== LOC106560477, phosphoglucomutase (alpha-D-glucose-1,6-bisphosphate-dependent), Salmo salar ==

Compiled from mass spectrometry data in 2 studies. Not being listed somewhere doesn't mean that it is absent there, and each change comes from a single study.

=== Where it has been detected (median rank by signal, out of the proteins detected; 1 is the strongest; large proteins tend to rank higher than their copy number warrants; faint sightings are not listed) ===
medulla oblongata; no. 340 of 9100 (1 study)
optic tectum; no. 400 of 9400 (1 study)
foodcrust; no. 86 of 190 (1 study)
telencephalon; no. 690 of 9700 (1 study)
cerebellum; no. 900 of 9300 (1 study)
pituitary gland; no. 1100 of 9400 (1 study)